== Gallus gallus TRIM28 Tripartite motif containing 28 ==

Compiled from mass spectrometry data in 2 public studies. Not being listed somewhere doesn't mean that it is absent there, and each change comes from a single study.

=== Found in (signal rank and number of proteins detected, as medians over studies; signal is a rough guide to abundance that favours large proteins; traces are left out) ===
* DT40 cells [rank 1300 of 4100 (1 study)]
* brain [rank 2800 of 6300 (1 study)]

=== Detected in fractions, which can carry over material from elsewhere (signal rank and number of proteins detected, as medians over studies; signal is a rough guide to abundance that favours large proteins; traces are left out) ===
* DT40 cells, chromatin [rank 420 of 4200 (1 study)]